**Palmitoyltransferase ZDHHC9 (ZDHHC9), Homo sapiens**

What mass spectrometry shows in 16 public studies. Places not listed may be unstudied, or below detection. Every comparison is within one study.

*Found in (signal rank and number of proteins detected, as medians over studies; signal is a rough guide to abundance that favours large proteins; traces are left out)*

• IMR-90 cells	rank 4100 of 7500 (1 study)

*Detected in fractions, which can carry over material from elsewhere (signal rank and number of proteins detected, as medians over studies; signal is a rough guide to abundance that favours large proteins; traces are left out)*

• HEK293T cells, lysosomes	rank 300 of 2600 (1 study)

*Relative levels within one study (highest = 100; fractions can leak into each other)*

• BT-549 cells 100, HCC1954 cells 41, LCC2 cells 34, HCC1937 cells 31, down to HCC70 cells 22
• fractions of MDA-MB-231 cells: small extracellular vesicles 100, blebbisomes 56, motile vesicles 38, large extracellular vesicles 27

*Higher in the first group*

• human Huh7 hepatoma cells | 10 mM FAC vs untreated | 3x (n=4)
• human Huh7 hepatoma cells | 1 mM FAC with copper vs untreated | 1.7x (n=4)
• human Huh7 hepatoma cells | 10 mM FAC with copper vs untreated | 2.5x (n=4)
• human hiPSC-derived Ngn2-induced neurons vs human hiPSCs | Ngn2-induced neurons (18 days) vs hiPSCs | 6.3x (n=2)
• human Ff-I01 iPSCs differentiated into hepatocyte-like cells in 2D culture | day 9 of differentiation vs day 0 iPSCs | 2.1x (n=3)
• human Ff-I01 iPSCs differentiated into hepatocyte-like cells in 2D culture | day 11 of differentiation vs day 0 iPSCs | 3.1x (n=3)
• human Ff-I01 iPSCs differentiated into hepatocyte-like cells in 2D culture | day 13 of differentiation vs day 0 iPSCs | 6.1x (n=3)
• human Ff-I01 iPSCs differentiated into hepatocyte-like cells in 2D culture | day 17 of differentiation vs day 0 iPSCs | 3.7x (n=2)
• human Ff-I01 iPSCs differentiated into hepatocyte-like cells in 2D culture | day 21 of differentiation vs day 0 iPSCs | 3.1x (n=3)
• human MDA-MB-231 breast cancer cells | palbociclib (7 days) vs DMSO, in serum-containing medium | 2.4x (n=2)
• human MDA-MB-231 breast cancer cells | palbociclib (7 days) vs DMSO, serum-free medium for the last 24 h | 1.6x (n=3)
• human OCI-Ly18 diffuse large B cell lymphoma cells | DOT1L inhibitor plus EZH2 inhibitor vs DMSO | 2.3x (n=4)
• small extracellular vesicles from human triple-negative breast cancer cells | chloroquine vs untreated | 1.7x (n=3)

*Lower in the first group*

• human HEK cells with inducible His-tagged AFG3L2 | doxycycline-induced AFG3L2 E408Q vs uninduced (DMSO) | 1.7x (n=5)
• extracellular vesicles from human HEK-293T cells | TSPAN2 overexpression vs CD63 overexpression | 2.9x (n=3)
• proliferative early-passage human IMR90 lung fibroblasts | Inflachromene (5 days) vs untreated | 2.6x (n=3)
• H9 human embryonic stem cells differentiating into induced neurons by NGN2 induction | day 2 vs day 0 of neuronal differentiation | 1.7x (n=2)
• H9 human embryonic stem cells differentiating into induced neurons by NGN2 induction | day 4 vs day 0 of neuronal differentiation | 2.9x (n=2)
• H9 human embryonic stem cells differentiating into induced neurons by NGN2 induction | day 6 vs day 0 of neuronal differentiation | 2.7x (n=2)
• H9 human embryonic stem cells differentiating into induced neurons by NGN2 induction | day 8 vs day 0 of neuronal differentiation | 2.8x (n=2); this study has 2 more such comparisons
• human iPSC-derived (KOLF2.1J) neurons differentiated for 21 days | HSV-1 (MOI 1, 5 days) vs mock infection | 1.6x (n=3)
• early-stage non-small cell lung cancer tumours | squamous cell carcinoma vs adenocarcinoma | 1.4x (n=32)
• human TOV-112D ovarian cancer cells treated with transfection reagent | tRNALeu(TAA) transfection vs no tRNA, both with 100 nM camptothecin | 1.8x (n=3)

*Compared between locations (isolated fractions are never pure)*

• extracellular vesicles from human MDA-MB-231 breast cancer cells | MoVes vs small EVs | 2.5x lower (n=3)